**Leishmania donovani LDBPK_221370 40S ribosomal protein L14, putative**

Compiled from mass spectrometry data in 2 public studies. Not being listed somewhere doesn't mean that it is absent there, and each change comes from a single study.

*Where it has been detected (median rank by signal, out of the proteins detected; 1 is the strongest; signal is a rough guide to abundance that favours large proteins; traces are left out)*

* axenic amastigotes: no. 100 of 2500 (1 study)
* cultured cells: no. 250 of 5800 (2 studies, 71 to 430)

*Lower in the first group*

* Leishmania donovani ornithine decarboxylase deletion (del-odc) promastigotes | 24 h putrescine starvation vs putrescine-supplemented 0 h | 1.4x (n=3)
* Leishmania donovani ornithine decarboxylase deletion (del-odc) promastigotes | 48 h putrescine starvation vs putrescine-supplemented 0 h | 2.1x (n=3)